## A0A0U1RQM0 PCNA-associated factor in Homo sapiens

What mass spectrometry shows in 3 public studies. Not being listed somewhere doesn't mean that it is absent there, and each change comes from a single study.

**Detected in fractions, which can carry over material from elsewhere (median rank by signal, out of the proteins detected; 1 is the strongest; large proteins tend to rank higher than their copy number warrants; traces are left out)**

UL3 cells, acid-soluble proteins — #42 of 340 (1 study)

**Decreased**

replicative senescent vs proliferative — total lysate of human IMR90 lung fibroblasts — 2.4-fold (n=4)

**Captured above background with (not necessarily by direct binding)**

BirA-TRIM2 wild type vs BirA alone, no proteasome inhibitor — streptavidin pull-downs of biotinylated AviTag-ubiquitin from human HEK293T cells co-expressing HA-BirA fusions — 2.5-fold (n=2)